== PGGHG (Protein-glucosylgalactosylhydroxylysine glucosidase), Sus scrofa ==

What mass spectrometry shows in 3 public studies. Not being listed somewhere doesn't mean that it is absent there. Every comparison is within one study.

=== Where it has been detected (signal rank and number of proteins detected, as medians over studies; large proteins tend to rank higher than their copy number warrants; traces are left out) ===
  pancreas — no. 4200 of 6900 (1 study)
  liver — no. 3900 of 5600 (1 study)
  pancreatic ductal organoids — no. 5200 of 8300 (1 study)